# Cytosolic 5'-nucleotidase 3A (NT5C3A), Gallus gallus

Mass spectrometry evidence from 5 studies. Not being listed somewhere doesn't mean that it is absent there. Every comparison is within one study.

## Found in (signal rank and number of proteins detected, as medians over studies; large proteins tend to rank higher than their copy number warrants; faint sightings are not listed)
midbrain | #2300 of 5800 (1 study)
DT40 cells | #3200 of 6100 (1 study)
brain | #3400 of 6300 (1 study)
chondrogenic micromass culture | #4000 of 5900 (1 study)

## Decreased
day 6 vs day 1 of chondrogenic culture — chondrogenic micromass cultures from chicken embryonic limb bud chondroprogenitor cells — 2.1-fold (n=3)

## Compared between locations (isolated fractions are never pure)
migrasomes (trypsin) vs cell body — Gallus gallus embryo cells — 1.7-fold lower (n=2)